Toxoplasma gondii TGGT1_278660 (putative P-type ATPase4)

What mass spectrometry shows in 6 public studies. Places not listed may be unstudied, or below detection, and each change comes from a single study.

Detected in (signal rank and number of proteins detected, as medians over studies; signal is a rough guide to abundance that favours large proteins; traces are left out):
- tachyzoites; no. 320 of 4400 (3 studies, 91 to 350)
- cultured cells; no. 350 of 2600 (1 study)

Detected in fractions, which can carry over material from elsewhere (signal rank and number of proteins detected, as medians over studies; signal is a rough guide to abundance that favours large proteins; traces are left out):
- tachyzoites, ectosomes; no. 64 of 230 (1 study)

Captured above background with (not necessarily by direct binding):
- anti-HA immunoprecipitations from Toxoplasma gondii tachyzoites | SDHB-HA pull-down vs QCR2-HA pull-down | 4.7-fold (n=4)